SEPTIN2 (Septin) in Felis catus

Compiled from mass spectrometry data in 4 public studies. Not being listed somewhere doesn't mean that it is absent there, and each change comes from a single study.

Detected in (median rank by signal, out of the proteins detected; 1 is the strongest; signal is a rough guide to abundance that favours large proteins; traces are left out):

- brain [rank 150 of 1300 (1 study)]
- renal medulla [rank 280 of 2400 (1 study)]
- renal cortex [rank 360 of 2600 (1 study)]
- connective tissue [rank 400 of 1800 (1 study)]
- oocytes [rank 1000 of 3200 (1 study)]